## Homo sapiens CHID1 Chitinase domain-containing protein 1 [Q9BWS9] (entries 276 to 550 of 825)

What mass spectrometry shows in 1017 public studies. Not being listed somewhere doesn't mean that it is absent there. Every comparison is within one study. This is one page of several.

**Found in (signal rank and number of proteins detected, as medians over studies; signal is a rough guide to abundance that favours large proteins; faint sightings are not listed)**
* coronary artery endothelial cells [#2000 of 4700 (3 studies, 1100 to 2800)]
* peripheral blood leukocytes [#1800 of 4100 (1 study)]
* SET-2 cells [#2200 of 5900 (1 study)]
* HSMM-C3 cells [#1900 of 4100 (1 study)]
* tumor pericytes [#2200 of 5600 (1 study)]
* liver sinusoidal endothelial cells [#2400 of 6800 (1 study)]
* mesangial cells [#2400 of 6800 (1 study)]
* OE19 cells [#1700 of 3200 (1 study)]
* LGG275 astrocytoma cells [#2100 of 5300 (1 study)]
* hepatic stellate cells [#2300 of 6400 (1 study)]
* brain [#2200 of 5700 (2 studies, 1900 to 2500)]
* HFFF-TERT fibroblasts (Homo sapiens with Vaccinia virus) [#2400 of 6900 (2 studies, 2400 to 2500)]
* EGI-1 cells [#2200 of 5800 (1 study)]
* internal thoracic artery endothelial cells [#1600 of 3000 (1 study)]
* HFFF-TERT fibroblasts (Homo sapiens with human cytomegalovirus) [#2200 of 5800 (1 study)]
* MNT-1 cells [#2200 of 5800 (2 studies)]
* HMC3 cells [#2600 of 8100 (2 studies, 2200 to 3100)]
* HFF-1 cells (Homo sapiens with Human betaherpesvirus 5) [#2100 of 5100 (1 study)]
* OKF6/TERT1 cells [#1900 of 4100 (1 study)]
* 1321N1 cells [#3100 of 11000 (1 study)]
* Merkel cell carcinoma xenograft tumor (Homo sapiens with Mus musculus) [#3000 of 11000 (1 study)]
* SK-OV-3 cells [#2100 of 4800 (3 studies, 1700 to 2800)]
* MOLM-13 cells [#2600 of 7600 (2 studies, 2200 to 3000)]
* liver [#2000 of 4800 (17 studies, middle half 1800 to 2500)]
* iPSC-derived midbrain dopaminergic neurons [#2400 of 6800 (2 studies, 2100 to 2800)]
* myotubes [#1500 of 2500 (3 studies, 1400 to 1600)]
* UPMM3 cells [#1700 of 3200 (1 study)]
* bladder cancer cell lines [#2100 of 4900 (1 study)]
* CD34+ bone marrow cells [#1900 of 4100 (1 study)]
* skin [#2000 of 4700 (5 studies, 1900 to 2500)]
* A673 cells [#2300 of 5900 (2 studies, 2000 to 2600)]
* HEK293 cells [#2400 of 6400 (39 studies, middle half 1900 to 2900)]
* KG-1a cells [#2300 of 6000 (1 study)]
* LS1034 cells [#2700 of 7900 (1 study)]
* anus [#1500 of 2600 (1 study)]
* T-ALL cells [#2600 of 7500 (1 study)]
* oocytes [#1300 of 1900 (1 study)]
* cancer-associated fibroblasts [#2500 of 6700 (2 studies, 2300 to 2600)]
* GSC456 glioblastoma stem cells [#2500 of 7000 (1 study)]
* RD cells [#2700 of 7700 (2 studies, 2100 to 3200)]
* HT-1080 cells [#2500 of 6600 (4 studies, 1700 to 3000)]
* SK-MEL-2 cells [#2500 of 6600 (1 study)]
* MDA-MB-415 cells [#1900 of 4000 (1 study)]
* iPSC-derived neurons [#2500 of 6800 (6 studies, 2000 to 3000)]
* brain endothelial cells [#2800 of 8500 (1 study)]
* HUVEC [#2600 of 7500 (4 studies, 1700 to 3700)]
* UT-7 cells [#2300 of 5900 (1 study)]
* induced pluripotent stem cells [#2700 of 7700 (15 studies, middle half 2200 to 3600)]
* MRC-5 cells (Homo sapiens with Simian adenovirus Y25 with Severe acute respiratory syndrome coronavirus 2) [#2400 of 5900 (1 study)]
* MCF7 and T47D cells [#2600 of 7400 (1 study)]
* brain organoids (Homo sapiens with Oropouche virus) [#2200 of 5200 (1 study)]
* EOL-1 cells [#2400 of 5900 (1 study)]
* SF188 cells [#1600 of 2800 (1 study)]
* HepG2 cells [#2600 of 7200 (15 studies, middle half 2200 to 3300)]
* monocytes (Homo sapiens with Zika virus) [#1700 of 2800 (1 study)]
* left ventricle [#2200 of 5000 (5 studies, 1300 to 2900)]
* SK-N-BE(2) cells [#2500 of 6600 (2 studies, 2200 to 2800)]
* lung tumor [#2100 of 4700 (5 studies, 800 to 4400)]
* WaGa cells (Homo sapiens with Merkel cell polyomavirus) [#2000 of 4200 (1 study)]
* neural stem cells [#2800 of 8400 (2 studies, 2100 to 3600)]
* NCI-H1975 cells [#2800 of 7900 (1 study)]
* PSN1 cells [#2900 of 8900 (1 study)]
* perirhinal cortex [#2200 of 4900 (1 study)]
* skull [#2000 of 4200 (2 studies, 2000 to 2100)]
* U937 cells [#2300 of 5400 (6 studies, 1400 to 2600)]
* spleen [#1800 of 3200 (1 study)]
* PEO1 cells [#2500 of 6300 (1 study)]
* blood neutrophils [#1900 of 3800 (7 studies, 1800 to 2700)]
* liver metastasis [#2600 of 7000 (1 study)]
* carotid atherosclerotic plaque [#2100 of 4400 (1 study)]
* glioblastoma cells [#2600 of 6800 (4 studies, 2000 to 3200)]
* HEK293T cells [#2500 of 6300 (29 studies, middle half 2300 to 3200)]
* Caco-2 cells (Homo sapiens with Severe acute respiratory syndrome coronavirus 2) [#2200 of 5100 (4 studies, 1600 to 3200)]
* umbilical vein endothelial cells [#2400 of 5600 (4 studies, 1900 to 3100)]
* iPSC-derived myoblasts [#2400 of 5700 (1 study)]
* KYSE-270 cells [#2900 of 8300 (1 study)]
* neural stem cell spheroids [#1600 of 2600 (1 study)]
* NCI-H1568 cells [#2700 of 7200 (1 study)]
* OVCAR-3 cells [#3000 of 8700 (2 studies, 1700 to 4200)]
* monocyte-derived mature dendritic cells (Homo sapiens with Human alphaherpesvirus 1) [#2000 of 3900 (1 study)]
* SW1990 cells [#2700 of 7000 (1 study)]
* SU.86.86 cells [#2800 of 7900 (1 study)]
* ABC-1 cells [#1800 of 3300 (1 study)]
* HepAD38 cells [#2100 of 4400 (1 study)]
* foreskin fibroblasts [#2300 of 5100 (2 studies, 1600 to 3000)]
* NLF cells [#1900 of 3600 (1 study)]
* bronchial epithelial cells [#2400 of 5500 (1 study)]
* TEX cells [#2600 of 6800 (1 study)]
* ARPE-19 cells [#2600 of 6600 (2 studies, 2200 to 3000)]
* MIA PaCa-2 cells [#2500 of 6100 (8 studies, middle half 2300 to 2700)]
* Huh7 cells [#2800 of 7500 (8 studies, middle half 2500 to 3300)]
* T24 cells [#2600 of 6400 (2 studies, 2000 to 3200)]
* transplanted colon organoids [#2200 of 4700 (1 study)]
* occipital cortex [#2000 of 3800 (1 study)]
* OCI-AML5 cells [#2500 of 5900 (1 study)]
* Huh7 cells (Homo sapiens with MERS coronavirus) [#2700 of 6900 (1 study)]
* COR-L24 cells [#3000 of 8500 (1 study)]
* myocardium [#2500 of 6000 (1 study)]
* skeletal muscle myotubes [#1900 of 3300 (1 study)]
* mesenchymal stem cells [#2300 of 4800 (4 studies, 1500 to 2700)]
* cerebellum [#2000 of 3700 (3 studies, 1900 to 2300)]
* placental villi [#1900 of 3200 (1 study)]
* cytotrophoblast progenitor cells [#1800 of 2900 (1 study)]
* lung adenocarcinoma cells [#2800 of 7100 (2 studies, 2700 to 2900)]
* HFF-1 cells (Homo sapiens with Monkeypox virus) [#1800 of 3000 (1 study)]
* cancer cell lines [#2700 of 6900 (2 studies, 2500 to 3000)]
* dentate gyrus [#2300 of 4900 (1 study)]
* iPSC-derived microglia [#2300 of 4800 (4 studies, 1400 to 2900)]
* iPSC-derived cortical neurons [#2400 of 5500 (2 studies, 2000 to 2900)]
* right atrial appendage [#2100 of 3900 (1 study)]
* visceral adipose tissue [#1600 of 2500 (1 study)]
* keratinocytes [#2100 of 4000 (2 studies)]
* SIG-M5 cells [#2500 of 5800 (1 study)]
* Flp-In 293 cells [#2900 of 7700 (1 study)]
* RERF-LC-KJ cells [#1900 of 3300 (1 study)]
* U2OS cells [#2700 of 6700 (12 studies, middle half 2400 to 3100)]
* telencephalic organoids [#2600 of 5900 (1 study)]
* Expi293F cells [#1900 of 3400 (1 study)]
* iPSC-derived cardiomyocytes [#2600 of 6200 (5 studies, 1200 to 3200)]
* Calu-3 cells (Homo sapiens with Severe acute respiratory syndrome coronavirus 2) [#2900 of 7400 (4 studies, 2000 to 3100)]
* Calu-3 cells [#2900 of 7400 (2 studies, 2700 to 3100)]
* hippocampus [#2300 of 4700 (2 studies, 2100 to 2500)]
* muscle-tendon tissue [#1800 of 3000 (1 study)]
* temporal lobe [#2100 of 3800 (1 study)]
* imBMEP-A cells [#2000 of 3500 (1 study)]
* soleus muscle [#2300 of 4700 (2 studies, 2200 to 2400)]
* monocytes [#2000 of 3400 (2 studies, 1500 to 2400)]
* fibroblasts (Homo sapiens with human cytomegalovirus) [#2700 of 6600 (1 study)]
* kidney tubules [#2400 of 5000 (1 study)]
* circulating osteoprogenitor cells [#1800 of 2900 (1 study)]
* BLM cells [#3000 of 7700 (1 study)]
* HT-29 cells [#2900 of 7500 (5 studies, 510 to 3800)]
* HFF-1 cells [#2300 of 4700 (4 studies, 1800 to 3700)]
* brainstem organoids [#1900 of 3000 (1 study)]
* urinary bladder [#2300 of 4600 (1 study)]
* LM2 cells [#2900 of 7400 (1 study)]
* PeTa cells [#2100 of 3700 (1 study)]
* paraganglioma [#2000 of 3500 (1 study)]
* SKOV3-IP1 cells [#2700 of 6300 (1 study)]
* MDA-MB-231-LM2 cells [#2600 of 5600 (1 study)]
* Purkinje cells [#2000 of 3400 (1 study)]
* differentiated neural progenitor cells [#2600 of 5900 (1 study)]
* primary hepatocytes [#2500 of 5400 (2 studies, 2400 to 2700)]
* mature monocyte-derived dendritic cells [#2100 of 3800 (1 study)]
* hepatocyte spheroids [#2000 of 3200 (3 studies, 1900 to 2500)]
* KBM-7 cells [#3000 of 7500 (1 study)]
* HAP1 cells [#2900 of 7100 (11 studies, middle half 2800 to 3200)]
* iPSC-derived astrocytes (Homo sapiens with JC polyomavirus) [#3000 of 7600 (1 study)]
* skeletal muscle [#2200 of 4200 (5 studies, 1400 to 2900)]
* cerebral cortex [#2600 of 5500 (4 studies, 2300 to 2700)]
* BE(2)-C cells [#3000 of 7400 (1 study)]
* HEK293A cells [#2300 of 4400 (1 study)]
* mature monocyte-derived dendritic cells (Homo sapiens with human herpesvirus 2) [#2200 of 3800 (1 study)]
* SEM cells [#3100 of 8100 (1 study)]
* meninges [#1900 of 3100 (1 study)]
* stratum corneum [#2100 of 3500 (1 study)]
* OV81.2 cells [#3000 of 7200 (1 study)]
* mature monocyte-derived dendritic cells (Homo sapiens with human herpesvirus 1) [#2200 of 3800 (1 study)]
* fibroblasts [#2900 of 7000 (4 studies, 1600 to 3700)]
* subcutaneous adipose tissue [#2400 of 4800 (2 studies, 2200 to 2700)]
* HEK293T cells (Homo sapiens with Severe acute respiratory syndrome coronavirus 2) [#2600 of 5200 (1 study)]
* A375 cells [#2800 of 6100 (9 studies, middle half 2600 to 3400)]
* SK-N-BE(2)-C cells [#2400 of 4700 (1 study)]
* T47D cells [#2700 of 5700 (4 studies, 2300 to 4000)]
* bronchial epithelial cells (Homo sapiens with Severe acute respiratory syndrome coronavirus 2) [#2600 of 5400 (1 study)]
* interventricular septum [#2600 of 5400 (1 study)]
* aortic valve [#2200 of 3800 (1 study)]
* THP-1 cells (Homo sapiens with Mycobacterium marinum) [#2000 of 3100 (1 study)]
* H441 cells [#3100 of 7600 (3 studies, 1800 to 3700)]
* pancreatic cancer cell lines [#2100 of 3500 (1 study)]
* SK-N-SH cells (Homo sapiens with Severe acute respiratory syndrome coronavirus 2) [#2500 of 4600 (1 study)]
* H1792 cells [#1900 of 2900 (1 study)]
* monocyte-derived mature dendritic cells (Homo sapiens with Human alphaherpesvirus 2) [#2300 of 3900 (1 study)]
* monocyte-derived mature dendritic cells [#2300 of 3900 (1 study)]
* ileum [#2200 of 3500 (1 study)]
* sonicate fluid [#1900 of 2700 (1 study)]
* Ramos cells [#3000 of 6600 (3 studies, 2900 to 3100)]
* HaCaT cells [#2800 of 5800 (5 studies, 1000 to 3600)]
* SKM-1 cells [#2800 of 6000 (1 study)]
* CD8+ T cell clones [#1900 of 2800 (1 study)]
* dental pulp stem cells [#2400 of 4400 (1 study)]
* neurons [#2800 of 5800 (1 study)]
* olfactory bulb [#2100 of 3300 (1 study)]
* low-grade serous ovarian carcinoma cell lines [#2700 of 5500 (1 study)]
* A549 cells (Homo sapiens with Influenza A virus) [#3400 of 8800 (2 studies, 3200 to 3600)]
* cultured breast cell line [#3000 of 6900 (1 study)]
* HFFF2 cells (Homo sapiens with Human betaherpesvirus 5) [#3000 of 6800 (1 study)]
* right atrium [#2700 of 5200 (2 studies, 2600 to 2700)]
* hepatocyte-like cells [#2100 of 3300 (1 study)]
* embryonic stem cells [#3100 of 7100 (6 studies, 1900 to 3500)]
* cardiac organoids [#2700 of 5200 (2 studies, 1800 to 3500)]
* Jurkat cells [#3000 of 6700 (12 studies, middle half 2300 to 3800)]
* MDA-MB-231 cells [#2600 of 4900 (23 studies, middle half 2200 to 3000)]
* Ewing sarcoma xenograft tumors (Homo sapiens with Mus musculus) [#2800 of 5600 (1 study)]
* neutrophils [#2000 of 3100 (4 studies, 1000 to 2200)]
* cardiac microtissues [#2000 of 2800 (1 study)]
* bronchial epithelial cells (Homo sapiens with Severe acute respiratory syndrome-related coronavirus) [#2700 of 5400 (1 study)]
* urothelial tumor cells [#2300 of 3700 (1 study)]
* OE33 cells [#2500 of 4600 (2 studies, 1600 to 3500)]
* H1299 cells [#3200 of 7500 (2 studies, 1600 to 4800)]
* heart [#2500 of 4300 (2 studies, 2000 to 2900)]
* hepatic progenitor cells [#2200 of 3400 (1 study)]
* glioblastoma primary cells [#2100 of 3200 (1 study)]
* HPAC cells [#2900 of 6100 (1 study)]
* A549 cells (Homo sapiens with Simian adenovirus Y25 with Severe acute respiratory syndrome coronavirus 2) [#3000 of 6400 (1 study)]
* HK-2 cells (Homo sapiens with Severe acute respiratory syndrome coronavirus 2) [#2500 of 4300 (1 study)]
* kidney tubular epithelial cells [#3600 of 9200 (1 study)]
* T cells [#2700 of 5100 (3 studies, 2500 to 2900)]
* meibomian gland carcinoma cells [#2300 of 3800 (1 study)]
* SK-N-SH cells [#2200 of 3300 (1 study)]
* iPSC-derived cardiomyocyte differentiation culture [#2500 of 4400 (1 study)]
* hESC-derived organoids [#3200 of 7200 (1 study)]
* epidermal keratinocytes [#2200 of 3400 (2 studies, 1900 to 2500)]
* DLD-1 cells [#2600 of 4600 (7 studies, 1600 to 3500)]
* HEL92.1.7 cells [#2900 of 5800 (1 study)]
* intermediate monocytes [#2400 of 4100 (1 study)]
* peripheral blood mononuclear cells [#3000 of 6100 (4 studies, 2200 to 4400)]
* A431 cells [#3400 of 7900 (3 studies, 1900 to 3900)]
* skin fibroblasts [#2400 of 4000 (6 studies, 1000 to 2800)]
* UPMD2 cells [#2200 of 3200 (1 study)]
* giant cell tumor of bone cells [#3200 of 7000 (1 study)]
* AGS cells [#2800 of 5300 (3 studies, 2300 to 2900)]
* urothelial tumoroids [#2400 of 3800 (1 study)]
* A549 cells [#3200 of 6700 (18 studies, middle half 2700 to 3500)]
* osteoblasts [#3200 of 7100 (1 study)]
* nasal epithelium ALI culture [#2500 of 4300 (1 study)]
* neural progenitor cells [#3300 of 7300 (3 studies, 2000 to 3900)]
* femoral artery [#2300 of 3600 (1 study)]
* SK-MEL-239 cells [#2600 of 4700 (1 study)]
* endometrium [#2400 of 4000 (1 study)]
* BJ-5ta cells [#3100 of 6400 (1 study)]
* MCF10A cells [#3200 of 6800 (6 studies, 230 to 4300)]
* RS4;11 cells [#3000 of 5800 (1 study)]
* NB1 cells [#3600 of 8300 (2 studies, 2600 to 4600)]
* induced hepatocytes [#3000 of 5900 (1 study)]
* low-grade serous ovarian cancer cells [#2300 of 3400 (1 study)]
* OVCAR-8 cells [#3100 of 6300 (2 studies, 2900 to 3400)]
* macrophages [#2400 of 3900 (1 study)]
* PL-21 cells [#3000 of 5700 (1 study)]
* SK-N-SH cells (Homo sapiens with Japanese encephalitis virus) [#2200 of 3200 (1 study)]
* dermal microvascular endothelial cells [#3200 of 6700 (2 studies, 2200 to 4300)]
* CD4+ T cells [#3500 of 7700 (2 studies, 2800 to 4100)]
* A-498 cells [#3400 of 7400 (1 study)]
* HL-60 cells [#3000 of 5700 (3 studies, 970 to 3200)]
* CaOV3 cells [#2800 of 5000 (1 study)]
* liver spheroids [#3100 of 5900 (1 study)]
* lung microvascular endothelial cells [#2700 of 4600 (1 study)]
* cardiac fibroblasts [#2500 of 3900 (1 study)]
* HFFF2 cells [#3300 of 6700 (1 study)]
* ovarian clear cell carcinoma cells [#3100 of 6100 (1 study)]
* hematopoietic stem cells [#2400 of 3500 (1 study)]
* head and neck squamous cell carcinoma tumor [#3800 of 9200 (1 study)]
* MDA-MB-468 cells [#3300 of 6700 (3 studies, 2400 to 3700)]
* HPNE cells [#2900 of 4900 (1 study)]
* induced neurons [#3600 of 7600 (3 studies, 1900 to 3700)]
* LPS141 cells [#3300 of 6600 (1 study)]
* MEL202 R625G-DEG cells [#3600 of 7900 (1 study)]
* thoracic aorta [#3400 of 6800 (1 study)]
* WM239A cells [#3500 of 7200 (1 study)]
* MFM223 and MDA-MB-231 cells [#3400 of 6900 (1 study)]
* LX-2 cells [#3500 of 7300 (2 studies, 3400 to 3600)]
* RCC4 cells [#3300 of 6300 (1 study)]
* QBI-293 cells [#3400 of 7000 (1 study)]
* SD-1 cells [#3100 of 5700 (1 study)]
* lentoid bodies [#3800 of 8700 (1 study)]
* CuFi-5 cells [#2500 of 3700 (1 study)]
* CD8+ CAR-T cells [#3300 of 6400 (1 study)]
* HCT-15 cells [#3000 of 5400 (1 study)]
* TIG-3 cells [#3400 of 6700 (1 study)]
* double-positive cells [#3200 of 5800 (1 study)]
* left atrium [#3000 of 5300 (1 study)]
* A375R cells [#3100 of 5600 (1 study)]
* nasal epithelium ALI culture (Homo sapiens with Severe acute respiratory syndrome coronavirus 2) [#2800 of 4300 (1 study)]
* BeWo b30 cells [#2700 of 4000 (1 study)]
* AC16 cells [#3400 of 6500 (2 studies, 2700 to 4100)]